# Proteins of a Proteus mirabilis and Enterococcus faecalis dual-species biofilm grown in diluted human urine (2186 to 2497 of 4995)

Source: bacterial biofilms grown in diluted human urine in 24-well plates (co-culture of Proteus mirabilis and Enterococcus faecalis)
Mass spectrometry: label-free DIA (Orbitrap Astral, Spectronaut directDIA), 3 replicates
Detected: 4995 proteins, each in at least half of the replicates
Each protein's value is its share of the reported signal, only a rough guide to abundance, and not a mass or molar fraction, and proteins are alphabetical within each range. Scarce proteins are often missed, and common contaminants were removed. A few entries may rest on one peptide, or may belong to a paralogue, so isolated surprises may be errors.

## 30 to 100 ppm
Gene or accession	Name	Organism
cdd	Cytidine deaminase	Proteus mirabilis
cmoA	Carboxy-S-adenosyl-L-methionine synthase	Proteus mirabilis
cutC	PF03932 family protein CutC	Proteus mirabilis
fluC	Fluoride-specific ion channel FluC	Proteus mirabilis
hemF	Oxygen-dependent coproporphyrinogen-III oxidase	Proteus mirabilis
hscA	Chaperone protein HscA	Proteus mirabilis
ispE	4-diphosphocytidyl-2-C-methyl-D-erythritol kinase	Enterococcus faecalis
mecA	Adapter protein MecA	Enterococcus faecalis
mgtE	Magnesium transporter MgtE	Enterococcus faecalis
moaC	Cyclic pyranopterin monophosphate synthase	Proteus mirabilis
mutL	DNA mismatch repair protein MutL	Proteus mirabilis
pagP	Lipid A acyltransferase PagP	Proteus mirabilis
parE	DNA topoisomerase 4 subunit B	Enterococcus faecalis
pcm	Protein-L-isoaspartate O-methyltransferase	Proteus mirabilis
plsX	Phosphate acyltransferase	Proteus mirabilis
pmfE	Putative minor fimbrial subunit PmfE	Proteus mirabilis
PMI0140	Nucleoid-associated protein PMI0140	Proteus mirabilis
PMI1003	Probable phosphatase PMI1003	Proteus mirabilis
potA	Spermidine/putrescine import ATP-binding protein PotA	Enterococcus faecalis
pth	Peptidyl-tRNA hydrolase	Proteus mirabilis
pyrB	Aspartate carbamoyltransferase catalytic subunit	Enterococcus faecalis
queC	7-cyano-7-deazaguanine synthase	Proteus mirabilis
queF	NADPH-dependent 7-cyano-7-deazaguanine reductase	Proteus mirabilis
rapZ	RNase adapter protein RapZ	Proteus mirabilis
rbsD	D-ribose pyranase	Proteus mirabilis
rnhA	Ribonuclease H	Proteus mirabilis
ruvA	Holliday junction branch migration complex subunit RuvA	Enterococcus faecalis
ruvB	Holliday junction branch migration complex subunit RuvB	Proteus mirabilis
slmA	Nucleoid occlusion factor SlmA	Proteus mirabilis
trpB	Tryptophan synthase beta chain	Proteus mirabilis
truD	tRNA pseudouridine synthase D	Proteus mirabilis
uvrC	UvrABC system protein C	Proteus mirabilis
whiA	Probable cell division protein WhiA	Enterococcus faecalis
WP_000007116.1	ATP-dependent RNA helicase RhlE	
WP_000045978.1	xylose ABC transporter permease XylH	
WP_000074527.1	alanine transaminase AlaA	
WP_000089583.1	TonB-dependent heme/hemoglobin receptor ChuA/ShuA	
WP_000091945.1	50S ribosomal protein L6	
WP_000104210.1	transcriptional regulator TdcA	
WP_000149725.1	hypothetical protein	
WP_000207680.1	argininosuccinate synthase	
WP_000214516.1	cardiolipin synthase	
WP_000228937.1	G/U mismatch-specific DNA glycosylase	
WP_000425646.1	acetolactate synthase 3 large subunit	
WP_000444487.1	NADP-dependent isocitrate dehydrogenase	
WP_000461633.1	undecaprenyl-phosphate 4-deoxy-4-formamido-L-arabinose transferase	
WP_000475719.1	PTS glucose transporter subunit IIBC	
WP_000516135.1	molecular chaperone DnaK	
WP_000555849.1	formyltetrahydrofolate deformylase	
WP_000584549.1	bifunctional tetrahydrofolate synthase/dihydrofolate synthase	
WP_000617723.1	cell division ATP-binding protein FtsE	
WP_000648420.1	murein lipoprotein Lpp	
WP_000656011.1	acetyl-CoA C-acetyltransferase	
WP_000673464.1	DNA polymerase III subunit beta	
WP_000789507.1	NADH-quinone oxidoreductase subunit NuoF	
WP_000826499.1	YfeC-like transcriptional regulator	
WP_000841001.1	macrodomain Ori organization protein MaoP	
WP_000842109.1	S-(hydroxymethyl)glutathione dehydrogenase	
WP_000853753.1	class 1 fructose-bisphosphatase	
WP_000916811.1	PTS sugar transporter subunit IIA	
WP_000919159.1	serine hydroxymethyltransferase	
WP_000963143.1	recombinase RecA	
WP_001044513.1	nucleoid-associated protein HU-alpha	
WP_001052219.1	F0F1 ATP synthase subunit B	
WP_001075170.1	class 1a ribonucleoside-diphosphate reductase subunit alpha	
WP_001120427.1	hydroxycarboxylate dehydrogenase HcxA	
WP_001160187.1	CDP-diacylglycerol--glycerol-3-phosphate 3-phosphatidyltransferase	
WP_001274684.1	phosphoribulokinase	
WP_001280776.1	thioredoxin TrxA	
WP_001295272.1	malate dehydrogenase	
WP_001295373.1	cysteine desulfurase	
WP_001295748.1	molecular chaperone OsmY	
WP_001295775.1	bifunctional aconitate hydratase 2/2-methylisocitrate dehydratase	
WP_001298010.1	DNA topoisomerase (ATP-hydrolyzing) subunit B	
WP_001304987.1	AsmA family protein	
WP_001305064.1	nitrogen regulation protein NR(I)	
WP_001313620.1	porphobilinogen synthase	
WP_001318165.1	6-phosphofructokinase	
WP_001351060.1	TonB-dependent receptor	
WP_001443179.1	AsmA family protein	
WP_001700733.1	translation initiation factor IF-3	
WP_002354724.1	PucR family transcriptional regulator	
WP_002354729.1	hypothetical protein	
WP_002354740.1	polyprenyl synthetase family protein	
WP_002354779.1	gluconokinase	
WP_002354828.1	LytTR family transcriptional regulator DNA-binding domain-containing protein	
WP_002354850.1	YccF domain-containing protein	
WP_002355114.1	TVP38/TMEM64 family protein	
WP_002355143.1	sugar ABC transporter permease	
WP_002355212.1	CopY/TcrY family copper transport repressor	
WP_002355538.1	biofilm phosphatase Bph	
WP_002355635.1	hypothetical protein	
WP_002355760.1	primosomal protein DnaI	
WP_002355833.1	hypothetical protein	
WP_002355877.1	exodeoxyribonuclease VII large subunit	
WP_002356064.1	metal ABC transporter ATP-binding protein	
WP_002356188.1	recombinase family protein	
WP_002356237.1	tRNA pseudouridine(38-40) synthase TruA	
WP_002356521.1	ABC transporter permease/substrate binding protein	
WP_002356562.1	UDP-N-acetylglucosamine 1-carboxyvinyltransferase	
WP_002356629.1	XRE family transcriptional regulator	
WP_002356730.1	metalloregulator ArsR/SmtB family transcription factor	
WP_002356744.1	HDIG domain-containing metalloprotein	
WP_002356884.1	TspO/MBR family protein	
WP_002356900.1	ABC transporter permease	
WP_002356909.1	sugar transferase	
WP_002356976.1	cytochrome d ubiquinol oxidase subunit II	
WP_002357130.1	GntR family transcriptional regulator	
WP_002357481.1	ribonuclease HII	
WP_002357566.1	transcriptional repressor LexA	
WP_002357996.1	DNA-directed RNA polymerase subunit delta	
WP_002358005.1	gamma-glutamyl-gamma-aminobutyrate hydrolase family protein	
WP_002358821.1	iron-containing alcohol dehydrogenase family protein	
WP_002358859.1	LacI family transcriptional regulator BopD	
WP_002358890.1	YggS family pyridoxal phosphate-dependent enzyme	
WP_002359679.1	MetQ/NlpA family ABC transporter substrate-binding protein	
WP_002361297.1	DUF1700 domain-containing protein	
WP_002361834.1	NUDIX hydrolase	
WP_002362631.1	TPM domain-containing protein	
WP_002362994.1	gluconate 5-dehydrogenase	
WP_002363973.1	LacI family DNA-binding transcriptional regulator	
WP_002364439.1		
WP_002364946.1	isochorismate synthase	
WP_002365061.1	DUF975 family protein	
WP_002370385.1	PhzF family phenazine biosynthesis protein	
WP_002375974.1	WxL domain-containing protein	
WP_002379684.1	inositol monophosphatase family protein	
WP_002380349.1		
WP_002381050.1	isochorismatase family cysteine hydrolase	
WP_002381250.1	DeoR/GlpR family DNA-binding transcription regulator	
WP_002381368.1	ABC transporter substrate-binding protein/permease	
WP_002381381.1	ribosome biogenesis GTPase YqeH	
WP_002381418.1	O-methyltransferase	
WP_002381593.1	PolC-type DNA polymerase III	
WP_002382117.1	DeoR/GlpR family DNA-binding transcription regulator	
WP_002383467.1	PAS domain-containing protein	
WP_002385708.1	Rgg family transcriptional regulator ElrR	
WP_002386002.1	N-acetyldiaminopimelate deacetylase	
WP_002386047.1	dihydrofolate reductase family protein	
WP_002386618.1	metallophosphoesterase	
WP_002387247.1	YxeA family protein	
WP_002388857.1	hypothetical protein	
WP_002390139.1	ribonuclease HIII	
WP_002391386.1		
WP_002391510.1	aspartate kinase	
WP_002403720.1	UvrD-helicase domain-containing protein	
WP_002404487.1		
WP_002408582.1		
WP_002409305.1	tRNA (adenosine(37)-N6)-threonylcarbamoyltransferase complex ATPase subunit type 1 TsaE	
WP_002413356.1		
WP_002413471.1		
WP_002413491.1		
WP_002413570.1		
WP_002413573.1		
WP_002413742.1		
WP_002413789.1		
WP_002413821.1		
WP_002413826.1		
WP_002413927.1		
WP_002413956.1		
WP_002413969.1		
WP_002413977.1		
WP_002414037.1		
WP_002414108.1		
WP_002414121.1		
WP_002414130.1		
WP_002414355.1	kinase	
WP_002414359.1		
WP_004242534.1	DUF465 domain-containing protein	
WP_004242585.1	metal ABC transporter permease	
WP_004242988.1	hypothetical protein	
WP_004243025.1	endonuclease III	
WP_004243096.1	YcjX family protein	
WP_004243099.1	envelope stress response membrane protein PspC	
WP_004243132.1	ribonuclease T	
WP_004243259.1	selenide, water dikinase SelD	
WP_004243315.1	divalent-cation tolerance protein CutA	
WP_004243412.1	neutral zinc metallopeptidase	
WP_004243646.1	response regulator transcription factor RcsB	
WP_004243730.1	amidophosphoribosyltransferase	
WP_004243735.1	DedA family protein	
WP_004243756.1	50S ribosomal protein L3 N(5)-glutamine methyltransferase	
WP_004243841.1	Fe-S cluster assembly protein IscX	
WP_004243899.1	RNA polymerase sigma factor RpoE	
WP_004244135.1	transcriptional regulator LeuO	
WP_004244222.1	bifunctional 4-hydroxy-2-oxoglutarate aldolase/2-dehydro-3-deoxy-phosphogluconate aldolase	
WP_004244286.1	aminoimidazole riboside kinase	
WP_004244295.1	HTH-type transcriptional activator AllS	
WP_004244471.1	uridine diphosphate-N-acetylglucosamine-binding protein YvcK	
WP_004244480.1	ATP-binding cassette domain-containing protein	
WP_004244498.1	TIGR00730 family Rossman fold protein	
WP_004244597.1	chromosome partition protein MukF	
WP_004244828.1	YggT family protein	
WP_004244922.1	fimbrial protein	
WP_004244923.1	fimbrial protein	
WP_004245000.1	polynucleotide adenylyltransferase PcnB	
WP_004245034.1	DUF2526 family protein	
WP_004245058.1	carbon starvation CstA family protein	
WP_004245090.1	transcriptional regulator BolA	
WP_004245134.1	zinc ribbon domain-containing protein YjdM	
WP_004245188.1	TonB system transport protein ExbD	
WP_004245193.1	class I SAM-dependent methyltransferase	
WP_004245298.1	phospholipid ABC transporter ATP-binding protein MlaF	
WP_004245395.1	efflux RND transporter periplasmic adaptor subunit	
WP_004245423.1	lactate oxidase	
WP_004245441.1	GntR family transcriptional regulator	
WP_004245488.1	YqcC family protein	
WP_004245498.1	transcriptional regulator GcvA	
WP_004245667.1	DNA repair protein RadA	
WP_004245685.1	formate hydrogenlyase maturation HycH family protein	
WP_004245690.1	hydrogenase 4 subunit F	
WP_004245714.1	NAD(P)H-binding protein	
WP_004245719.1	FxsA family protein	
WP_004245879.1	fimbria/pilus periplasmic chaperone	
WP_004245904.1	zinc uptake transcriptional repressor Zur	
WP_004246138.1	XRE family transcriptional regulator	
WP_004246142.1	acetolactate synthase large subunit	
WP_004246231.1	PAS domain-containing protein	
WP_004246258.1	UDP-N-acetylmuramate:L-alanyl-gamma-D-glutamyl-meso-diaminopimelate ligase	
WP_004246397.1	LysR substrate-binding domain-containing protein	
WP_004246479.1	glycosyltransferase family 4 protein	
WP_004246603.1	transcriptional regulator AsnC	
WP_004246621.1	DUF485 domain-containing protein	
WP_004246647.1	ADP compounds hydrolase NudE	
WP_004246680.1	adenylosuccinate lyase family protein	
WP_004246712.1	iron chelate uptake ABC transporter family permease subunit	
WP_004246786.1	phosphate signaling complex protein PhoU	
WP_004246811.1	fatty acid biosynthesis protein FabY	
WP_004246936.1	Trk system potassium transporter TrkA	
WP_004246939.1	Zn(2+)-responsive transcriptional regulator	
WP_004246972.1	bifunctional biotin--[acetyl-CoA-carboxylase] ligase/biotin operon repressor BirA	
WP_004247093.1	metal-dependent hydrolase	
WP_004247114.1	two-component system response regulator PhoP	
WP_004247118.1	NUDIX hydrolase	
WP_004247270.1	iron uptake transporter deferrochelatase/peroxidase subunit	
WP_004247580.1	amidohydrolase	
WP_004247594.1	TerC family protein	
WP_004248106.1	stress response translation initiation inhibitor YciH	
WP_004248176.1	Fe-S cluster assembly scaffold SufA	
WP_004248284.1	M48 family metallopeptidase	
WP_004248301.1	sugar-phosphatase	
WP_004248613.1	2-dehydro-3-deoxy-D-gluconate 5-dehydrogenase KduD	
WP_004248622.1	PhzF family phenazine biosynthesis protein	
WP_004248929.1	FAD-dependent oxidoreductase	
WP_004249112.1	hypothetical protein	
WP_004249124.1	sulfurtransferase complex subunit TusC	
WP_004249664.1	TDP-N-acetylfucosamine:lipid II N-acetylfucosaminyltransferase	
WP_004249673.1	DNA helicase Rep	
WP_004249680.1	HTH-type transcriptional regulator HdfR	
WP_004249706.1	cystathionine gamma-synthase	
WP_004249736.1	divergent polysaccharide deacetylase family protein	
WP_004250107.1	4-hydroxybenzoate octaprenyltransferase	
WP_004250112.1	spermidine/putrescine ABC transporter permease PotB	
WP_004250201.1	tellurium resistance-associated protein TerZ	
WP_004250217.1	3',5'-cyclic-AMP phosphodiesterase	
WP_004250285.1	lysophospholipid acyltransferase family protein	
WP_004250296.1	putative ABC transporter ATP-binding protein YbbA	
WP_004250914.1	DNA topoisomerase III	
WP_004252055.1	secondary thiamine-phosphate synthase enzyme YjbQ	
WP_011076705.1	formate dehydrogenase-N subunit alpha	
WP_012367453.1	type II toxin-antitoxin system HipA family toxin	
WP_012367469.1	thiamine-phosphate kinase	
WP_012367479.1	ATP-dependent RNA helicase DbpA	
WP_012367516.1	ABC transporter ATP-binding protein	
WP_012367521.1	cysteine synthase family protein	
WP_012367593.1	N-acetylglucosamine repressor	
WP_012367682.1	hypothetical protein	
WP_012367689.1	bifunctional phosphoribosyl-AMP cyclohydrolase/phosphoribosyl-ATP diphosphatase HisIE	
WP_012367860.1		
WP_012368016.1	D-hexose-6-phosphate mutarotase	
WP_012368019.1	sugar transporter	
WP_012368038.1		
WP_012368044.1	N-acetylmuramoyl-L-alanine amidase	
WP_012368095.1	two-component system sensor histidine kinase RcsC	
WP_012368103.1	5'-deoxynucleotidase	
WP_012368109.1	bifunctional tetrahydrofolate synthase/dihydrofolate synthase	
WP_012368112.1	phosphohistidine phosphatase SixA	
WP_012368113.1		
WP_012368169.1	galactose-1-epimerase	
WP_012368311.1	tRNA cyclic N6-threonylcarbamoyladenosine(37) synthase TcdA	
WP_012368313.1	exodeoxyribonuclease V subunit alpha	
WP_012368316.1		
WP_012368338.1		
WP_012368516.1	hypothetical protein	
WP_012368527.1		
WP_012368528.1	ATP-dependent DNA helicase RecG	
WP_012368536.1	oxygen-independent coproporphyrinogen III oxidase	
WP_012368550.1		
WP_012368559.1		
WP_012368570.1	extracellular solute-binding protein	
WP_012368608.1		
WP_012368658.1		
WP_012368660.1	ADP-heptose--LPS heptosyltransferase RfaF	
WP_012368672.1	glycosyltransferase	
WP_012368709.1		
WP_012368732.1		
WP_012368742.1	hypothetical protein	
WP_012368773.1		
WP_012368853.1	insulinase family protein	
WP_012368877.1		
WP_012368892.1	colicin immunity protein Cui	
WP_014524976.1		
WP_014525044.1		
WP_014525046.1		
WP_017827809.1	PadR family transcriptional regulator	
WP_020803314.1	DNA distortion polypeptide 1	
WP_024797200.1	DUF969 domain-containing protein	
WP_033591691.1		
WP_033624256.1	PTS transporter subunit EIIC	
WP_041707154.1	UvrD-helicase domain-containing protein	
WP_232504893.1		
ybeY	Endoribonuclease YbeY	Proteus mirabilis